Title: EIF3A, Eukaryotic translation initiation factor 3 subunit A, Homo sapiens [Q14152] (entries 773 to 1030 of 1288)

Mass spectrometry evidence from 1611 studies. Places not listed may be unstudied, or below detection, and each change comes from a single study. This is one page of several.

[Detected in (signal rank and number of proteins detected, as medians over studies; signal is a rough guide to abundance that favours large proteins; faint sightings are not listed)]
• CD4+ CAR-T cells | no. 1100 of 5100 (1 study)
• mature scar | no. 600 of 1400 (1 study)
• CuFi-5 cells | no. 960 of 3700 (1 study)
• retina | no. 1000 of 4100 (2 studies, 650 to 1400)
• kidney | no. 1000 of 3900 (5 studies, 270 to 1600)
• HGEK-16 gingival keratinocytes | no. 900 of 3100 (1 study)
• meningioma | no. 650 of 1600 (2 studies, 610 to 680)
• skin mast cells | no. 880 of 2900 (1 study)
• HGEK-16 gingival keratinocytes (Homo sapiens with Aggregatibacter aphrophilus) | no. 940 of 3300 (1 study)
• testicular peritubular cells | no. 830 of 2600 (2 studies, 640 to 1000)
• Huh7 cells (Homo sapiens with Zika virus) | no. 700 of 1800 (1 study)
• tonsil | no. 990 of 3600 (2 studies)
• lung alveoli | no. 680 of 1700 (1 study)
• HGEK-16 gingival keratinocytes (Homo sapiens with Aggregatibacter aphrophilus with Aggregatibacter actinomycetemcomitans) | no. 960 of 3300 (1 study)
• differentiated SH-SY5Y cells | no. 610 of 1300 (1 study)
• gingiva | no. 640 of 1400 (1 study)
• subcutaneous adipose tissue | no. 1100 of 3900 (3 studies, 700 to 2200)
• myotubes | no. 850 of 2500 (3 studies, 190 to 950)
• gastric tumor tissue immune cells | no. 680 of 1600 (1 study)
• intestine | no. 820 of 2400 (2 studies, 270 to 1400)
• interventricular septum | no. 1300 of 5400 (1 study)
• intrahepatic cholangiocarcinoma cell lines | no. 890 of 2700 (1 study)
• 3D intestinal model | no. 570 of 1100 (1 study)
• cartilage | no. 440 of 620 (1 study)
• brain organoids (Homo sapiens with Oropouche virus) | no. 1300 of 5200 (1 study)
• left atrial appendage | no. 820 of 2200 (1 study)
• cerebral cortex | no. 1300 of 5500 (5 studies, 1000 to 1700)
• circulating osteoprogenitor cells | no. 940 of 2900 (1 study)
• dorsolateral prefrontal cortex | no. 950 of 2800 (1 study)
• urinary bladder | no. 1200 of 4600 (1 study)
• meninges | no. 940 of 2800 (2 studies, 920 to 960)
• glomerulus | no. 780 of 1800 (4 studies, 440 to 1500)
• endometrial organoids | no. 590 of 1100 (1 study)
• stem cell-derived islets | no. 1200 of 4700 (1 study)
• LGG275 astrocytoma cells | no. 1300 of 5300 (1 study)
• medial ganglionic eminence | no. 510 of 760 (1 study)
• iPSC-derived neural stem cells | no. 710 of 1500 (1 study)
• amnion | no. 850 of 2100 (1 study)
• fibroblastic foci | no. 830 of 2000 (2 studies, 710 to 950)
• pancreatic tumor stroma | no. 820 of 1900 (1 study)
• cerebellar white matter | no. 560 of 890 (1 study)
• jejunal enterocytes | no. 1500 of 6200 (1 study)
• ocular surface | no. 760 of 1600 (1 study)
• gingival epithelial cells | no. 640 of 1100 (1 study)
• diffuse intrinsic pontine glioma cells | no. 980 of 2600 (1 study)
• heart | no. 1100 of 3500 (4 studies, 480 to 1300)
• skeletal muscle fibers | no. 950 of 2400 (5 studies, 480 to 1300)
• iPSC-derived neural stem cells (Homo sapiens with Dengue virus) | no. 750 of 1500 (1 study)
• cerebellum | no. 1200 of 3700 (4 studies, 790 to 1900)
• blastocyst | no. 1500 of 5800 (1 study)
• 3D intestinal model (Homo sapiens with Entamoeba histolytica) | no. 700 of 1200 (1 study)
• intervertebral disc (Homo sapiens with Mycobacterium tuberculosis) | no. 750 of 1400 (1 study)
• Huh7 cells (Homo sapiens with Poliovirus) | no. 850 of 1800 (1 study)
• temporal cortex | no. 1400 of 4800 (2 studies, 1200 to 1600)
• iPSC-derived neural stem cells (Homo sapiens with Zika virus) | no. 780 of 1500 (1 study)
• HepaRG cells | no. 960 of 2200 (3 studies, 500 to 1100)
• Huh7 cells (Homo sapiens with Dengue virus) | no. 870 of 1800 (1 study)
• iPSC-derived skeletal muscle cells | no. 710 of 1200 (1 study)
• gastric tumor stroma | no. 820 of 1500 (1 study)
• duodenum | no. 820 of 1500 (1 study)
• tear fluid | no. 1100 of 2700 (6 studies, 350 to 1800)
• platelets | no. 1300 of 3500 (5 studies, 640 to 2200)
• substantia nigra | no. 1600 of 5000 (2 studies, 1200 to 2000)
• left ventricle myocardium | no. 1200 of 2700 (2 studies, 1000 to 1400)
• frontal cortex | no. 1400 of 3700 (5 studies, 910 to 1700)
• rectal cancer | no. 1500 of 4000 (1 study)
• high-grade glioma | no. 1400 of 3500 (2 studies, 1000 to 1700)
• olfactory bulb | no. 1300 of 3000 (2 studies, 1100 to 1500)
• alveolar type 2 epithelial cells | no. 1200 of 2600 (1 study)
• thrombus | no. 1100 of 2300 (1 study)
• differentiated neurons | no. 1300 of 3200 (1 study)
• urine | no. 1100 of 2300 (1 study)
• bronchoalveolar lavage fluid | no. 1100 of 2000 (3 studies, 1000 to 1100)
• iPSC-derived midbrain dopaminergic neurons | no. 2000 of 6800 (2 studies, 1600 to 2500)
• placenta | no. 980 of 1600 (3 studies, 460 to 1400)
• tumor-associated macrophages | no. 1700 of 4700 (2 studies, 520 to 2900)
• oocytes | no. 1100 of 1900 (1 study)
• mammary xenograft tumor (Homo sapiens with Mus musculus) | no. 2200 of 8100 (1 study)
• gingival crevicular fluid (Homo sapiens with microbial community) | no. 1300 of 2500 (1 study)
• PEO1 cells | no. 2100 of 6300 (1 study)
• infrarenal aorta | no. 1300 of 2300 (1 study)
• skeletal muscle | no. 1300 of 2300 (14 studies, middle half 840 to 1400)
• lymph node | no. 1200 of 2000 (1 study)
• blood | no. 1600 of 3400 (1 study)
• medulla oblongata | no. 1500 of 2900 (1 study)
• sensorimotor cortex | no. 1500 of 3200 (1 study)
• femoral artery | no. 1700 of 3600 (1 study)
• middle temporal gyrus | no. 1600 of 3200 (1 study)
• anus | no. 1400 of 2600 (1 study)
• occipital cortex | no. 1700 of 3800 (1 study)
• myocardium | no. 1500 of 2800 (1 study)
• parietal cortex | no. 1700 of 3700 (1 study)
• amygdala | no. 1200 of 1700 (1 study)
• right atrial appendage | no. 1800 of 3900 (1 study)
• temporal lobe | no. 1700 of 3800 (1 study)
• surgical drain fluid | no. 1200 of 1700 (1 study)
• motor cortex | no. 1600 of 3000 (1 study)
• temporal artery | no. 1900 of 4200 (1 study)
• amniotic fluid cells | no. 1600 of 2700 (1 study)
• brainstem | no. 1900 of 4000 (1 study)
• right ventricle myocardium | no. 1700 of 2600 (1 study)
• germinal vesicle oocytes | no. 2500 of 6000 (1 study)
• 2-cell embryo | no. 2600 of 6100 (1 study)
• occipital artery | no. 2300 of 4200 (1 study)
• aortic valve | no. 2300 of 3800 (1 study)

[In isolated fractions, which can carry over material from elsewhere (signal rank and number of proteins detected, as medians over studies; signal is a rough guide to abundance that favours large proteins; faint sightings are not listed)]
• Huh7 cells, cytoplasm | no. 15 of 5700 (1 study)
• stomach, ultrafiltrate fraction (<10 kDa) | no. 7 of 410 (1 study)
• SW1353 cells, ribosomes | no. 8 of 360 (1 study)
• fibroblasts, organelles (Homo sapiens with Murine respirovirus) | no. 38 of 6700 (1 study)
• fibroblasts, organelles | no. 38 of 6700 (1 study)
• stomach, ultrafiltrate below 10 kDa | no. 27 of 1700 (1 study)
• K562 cells, NP-40-soluble fraction | no. 49 of 5400 (1 study)
• MDA-MB-231 cells, sheddome supernatant | no. 33 of 2100 (1 study)
• Huh7 cells, culture medium | no. 41 of 1400 (1 study)
• HEK293T cells, microsomes | no. 91 of 6400 (1 study)
• cerebrospinal fluid, extracellular vesicles | no. 26 of 470 (1 study)
• fibroblasts, cytosol | no. 96 of 6100 (1 study)
• fibroblasts, cytosol (Homo sapiens with Murine respirovirus) | no. 100 of 5900 (1 study)
• pancreatic cancer cell lines, culture medium | no. 87 of 4100 (1 study)
• colorectal cancer cell lines, culture medium | no. 87 of 4100 (1 study)
• HEK293T cells, FUS droplets | no. 67 of 2400 (1 study)
• apoptotic bodies, extracellular vesicles | no. 69 of 2200 (1 study)
• lung cancer cell lines, culture medium | no. 96 of 4100 (1 study)
• fibroblasts, nucleus | no. 120 of 6600 (1 study)
• fibroblasts, nucleus (Homo sapiens with Murine respirovirus) | no. 120 of 6600 (1 study)
• MIHA cells, extracellular vesicles | no. 80 of 1800 (1 study)
• HCT116 cells, cytoplasm | no. 100 of 3000 (2 studies, 68 to 140)
• NCI-H358 cells in decellularized lung scaffold, extracellular matrix extract (Homo sapiens with Rattus norvegicus) | no. 110 of 3000 (1 study)
• HEK293T cells, polyG inclusions | no. 45 of 520 (1 study)
• Expi293F cells, extracellular vesicles | no. 110 of 2900 (1 study)
• HNSCC cell lines, culture medium | no. 120 of 3000 (1 study)
• cancer-associated fibroblasts, culture medium | no. 140 of 4100 (1 study)
• rhabdomyosarcoma cells, membranes | no. 150 of 4500 (1 study)
• HEK293 cells, soluble fraction | no. 150 of 4300 (1 study)
• DiFi cells, extracellular nanoparticles | no. 85 of 1300 (1 study)
• MCF-7 cells, extracellular vesicles | no. 110 of 2100 (3 studies, 110 to 240)
• naive pluripotent stem cells, chromatin | no. 180 of 5600 (1 study)
• MHCC97L cells, extracellular vesicles | no. 95 of 1500 (1 study)
• Jurkat cells, nucleus | no. 110 of 1900 (1 study)
• KM12L4a cells, culture medium | no. 140 of 2700 (1 study)
• kidney organoids, cellular fraction | no. 170 of 4100 (1 study)
• HEK293 cells, cytosol | no. 130 of 2200 (2 studies, 110 to 140)
• MIA PaCa-2 cells, membranes | no. 130 of 2300 (1 study)
• liver, microsomes | no. 180 of 3800 (1 study)
• primary NK cells, extracellular vesicles | no. 120 of 1700 (1 study)
• PNT2 cells, membranes | no. 160 of 3000 (1 study)
• Jurkat cells, extracellular vesicles | no. 160 of 3100 (2 studies, 100 to 220)
• MT-2 cells, culture medium (Homo sapiens with human T-lymphotropic virus 1) | no. 85 of 830 (1 study)
• MOLM-13 cells, mitochondria | no. 140 of 2100 (1 study)
• H522 cells, culture medium | no. 110 of 1300 (1 study)
• MDS-L cells, nucleus | no. 150 of 2400 (1 study)
• HEK293F cells, cytoplasm | no. 240 of 5700 (1 study)
• HEK293T cells, extracellular vesicles | no. 150 of 2300 (4 studies, 140 to 720)
• C-33 A cells, cytoplasm | no. 150 of 2300 (1 study)
• HEK293 cells, polysome fractions 11-20 | no. 150 of 2300 (1 study)
• KU812 cells, RNA-binding proteome | no. 120 of 1400 (1 study)
• MHCCLM3 cells, extracellular vesicles | no. 120 of 1500 (1 study)
• L363 cells, cell surface | no. 180 of 3000 (1 study)
• HEK293F cells, sucrose cushion pellet | no. 160 of 2000 (1 study)
• breast fibroblasts, extracellular vesicles | no. 120 of 1100 (1 study)
• LNCaP cells, extracellular vesicles | no. 220 of 3800 (1 study)
• HS-5 cells, culture medium | no. 160 of 1900 (1 study)
• appendix, lysosome-enriched fraction | no. 180 of 2100 (1 study)
• SK-BR-3 cells, membranes | no. 190 of 2500 (1 study)
• MDA-MB-468 cells, culture medium | no. 190 of 2400 (1 study)
• Huh7 cells, nucleus | no. 260 of 4200 (1 study)
• cerebral cortex, microvessels | no. 310 of 6100 (1 study)
• HepG2 cells, mitochondria | no. 170 of 1700 (1 study)
• HEK293 cells, polysome fractions 9-10 | no. 220 of 2900 (1 study)
• HL-60 cells, nucleus | no. 150 of 1300 (1 study)
• HT-1197 cells, amyloid fraction | no. 160 of 1500 (1 study)
• MEG-01 cells, secretome | no. 200 of 2300 (1 study)
• iPSC-derived cortical neurons, insoluble fraction | no. 240 of 3200 (1 study)
• myoblasts, membranes | no. 240 of 3000 (1 study)
• HCT116 cells, nucleus | no. 260 of 3500 (3 studies, 68 to 580)
• MDA-MB-231 cells, culture medium | no. 240 of 2800 (2 studies)
• OE21 cells, culture medium | no. 160 of 1200 (1 study)
• KG-1a cells, SMA-resistant membranes | no. 240 of 2700 (1 study)
• SUIT-2 cells, culture medium | no. 200 of 1900 (1 study)
• Ewing sarcoma xenograft tumors, plasma membrane (Homo sapiens with Mus musculus) | no. 200 of 1800 (1 study)
• HPDE cells, culture medium | no. 210 of 2000 (1 study)
• MIA PaCa-2 cells, culture medium | no. 240 of 2600 (2 studies, 190 to 290)
• AMO-1 cells, cell surface | no. 250 of 2600 (3 studies, 240 to 360)
• BJ fibroblasts, protein aggregates | no. 190 of 1500 (1 study)
• HBEC34-KT cells, culture medium | no. 190 of 1400 (1 study)
• PC-3 cells, membranes | no. 350 of 4600 (1 study)
• IGR37 cells, insoluble secretome fraction | no. 110 of 420 (1 study)
• U2OS cells, microtubule-enriched residue | no. 280 of 2800 (1 study)
• virions (Zaire ebolavirus with Homo sapiens) | no. 300 of 3300 (1 study)
• CD4+ T cells, extracellular vesicles | no. 170 of 1000 (1 study)
• HCT116 cells, extracellular vesicles | no. 230 of 1800 (1 study)
• ARH-77 cells, cell surface | no. 270 of 2500 (1 study)
• PANC-1 cells, culture medium | no. 260 of 2200 (2 studies, 160 to 360)
• LAPC-4 cells, extracellular vesicles | no. 410 of 5600 (1 study)
• HEK293F cells, cytosol | no. 300 of 2900 (1 study)
• placenta, extracellular matrix | no. 180 of 1100 (1 study)
• HEK293 cells, nucleoplasm | no. 340 of 3700 (2 studies, 310 to 380)
• MM.1S cells, cell surface | no. 310 of 2900 (1 study)
• RT4 cells, amyloid fraction | no. 200 of 1300 (1 study)
• pancreatic stellate cells, culture medium | no. 270 of 2100 (1 study)
• brain microvascular endothelial cells, extracellular vesicles | no. 280 of 2200 (2 studies, 270 to 300)
• NCI-H2081 cells, culture medium | no. 230 of 1400 (1 study)
• H1975 cells, culture medium | no. 210 of 1200 (1 study)
• HIPEC cells, extracellular vesicles (Homo sapiens with Human betaherpesvirus 5) | no. 290 of 2300 (1 study)
• HEK293 cells, Sarkosyl-soluble fraction | no. 350 of 3300 (1 study)
• BV-173 cells, cell surface | no. 310 of 2500 (1 study)
• RPMI 8226 cells, cell surface | no. 340 of 2900 (2 studies, 310 to 370)
• foreskin fibroblasts, cytoplasm | no. 480 of 5900 (1 study)
• HIPEC cells, extracellular vesicles | no. 300 of 2200 (1 study)
• AC16 cells, extracellular vesicles | no. 290 of 2000 (1 study)
• angular gyrus, sarkosyl-insoluble fraction | no. 570 of 7500 (1 study)
• PANC-1 cells, extracellular vesicles | no. 330 of 2500 (1 study)
• kidney organoids, extracellular matrix | no. 390 of 3500 (1 study)
• HCT116 cells, culture medium | no. 330 of 2400 (2 studies, 300 to 350)
• 3D bone model, culture medium | no. 320 of 2300 (1 study)
• nasal epithelial cells, mucus | no. 420 of 4000 (1 study)
• metastatic melanoma tissue, extracellular vesicles | no. 520 of 6000 (1 study)
• plasma cells, cell surface | no. 400 of 3500 (1 study)
• bronchial epithelial cells, mucus | no. 420 of 4000 (1 study)
• H1703 cells, culture medium | no. 230 of 1100 (1 study)
• T-47D cells, extracellular vesicles | no. 180 of 690 (1 study)
• MRC-5 cells, membranes | no. 360 of 2800 (1 study)
• Man-13 embryonic stem cells, culture medium | no. 340 of 2300 (1 study)
• WI-26 fibroblasts, culture medium | no. 320 of 2000 (1 study)
• engineered vascular tissue, ECM-enriched extract (guanidine) | no. 640 of 7800 (1 study)
• trophectoderm stem cells, nanovesicles | no. 330 of 2100 (1 study)
• RPE1 cells, chromatin | no. 500 of 4600 (1 study)
• HCT116 cells, membranes | no. 410 of 3100 (2 studies, 360 to 460)
• breast cancer bone metastatic cells, Dact1 condensates | no. 250 of 1100 (1 study)
• BEAS-2B cells, cytoplasm | no. 460 of 3800 (1 study)
• glioblastoma cells, culture medium | no. 360 of 2300 (2 studies, 330 to 400)
• RPE1 cells, DNA-protein cross-links | no. 360 of 2200 (1 study)
• U937 cells, culture medium | no. 350 of 2100 (1 study)
• engineered vascular tissue, soluble extract | no. 690 of 8100 (1 study)
• SK-OV-3 cells, extracellular vesicles | no. 260 of 1200 (1 study)
• pancreatic ductal adenocarcinoma cells, secretome | no. 430 of 3100 (1 study)
• T128 cells, cell surface | no. 410 of 2800 (1 study)
• RKO cells, culture medium | no. 360 of 2200 (1 study)
• BEAS-2B cells, nucleus | no. 470 of 3600 (1 study)
• HEK293 cells, culture medium | no. 340 of 1900 (2 studies)
• fetal cortex cerebroids, cellular CHAPS-soluble fraction | no. 410 of 2700 (1 study)
• K562 cells, extracellular vesicles | no. 330 of 1700 (2 studies, 240 to 410)
• trophectoderm stem cells, extracellular vesicles | no. 370 of 2300 (1 study)
• pancreatic cancer cells, culture medium | no. 290 of 1300 (1 study)
• liver, RIPA-soluble fraction | no. 380 of 2200 (1 study)
• BxPC-3 cells, culture medium | no. 410 of 2600 (1 study)
• keratinocytes, integrin adhesion complexes | no. 310 of 1500 (1 study)
• pancreatic cancer stem cells, culture medium | no. 300 of 1400 (1 study)
• SW480 cells, extracellular vesicles | no. 360 of 2000 (1 study)
• mammary epithelial cells, ribosomes | no. 240 of 880 (1 study)
• fetal cortex cerebroids, insoluble extracellular matrix fraction | no. 410 of 2500 (1 study)
• LS1034 cells, culture medium | no. 620 of 5700 (1 study)
• MOLM-14 cells, extracellular vesicles | no. 440 of 2800 (1 study)
• BLaER1 cells, chromatin | no. 580 of 4800 (1 study)
• EBV B lymphoblastoid cells, cell surface | no. 440 of 2700 (1 study)
• endothelial cells, extracellular vesicles | no. 280 of 1100 (1 study)
• HUVEC, culture medium | no. 470 of 3100 (1 study)
• cancer-associated myofibroblasts, culture medium | no. 270 of 1000 (1 study)